ITGB2 – integrin, beta 2 (complement component 3 receptor 3 and 4 subunit) in Equus caballus

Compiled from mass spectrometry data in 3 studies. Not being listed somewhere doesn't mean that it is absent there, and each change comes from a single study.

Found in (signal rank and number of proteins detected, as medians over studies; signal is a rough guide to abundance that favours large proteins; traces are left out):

  left ventricle [rank 2500 of 4500 (1 study)]
  right atrium [rank 2600 of 4800 (1 study)]
  right ventricle [rank 2600 of 4600 (1 study)]
  superficial digital flexor tendon [rank 2600 of 4600 (1 study)]
  common digital extensor tendon [rank 2500 of 3800 (1 study)]
  left atrium [rank 3000 of 4500 (1 study)]

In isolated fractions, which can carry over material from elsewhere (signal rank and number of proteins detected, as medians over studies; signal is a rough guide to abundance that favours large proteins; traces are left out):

  blood plasma, depleted of abundant proteins [rank 190 of 930 (1 study)]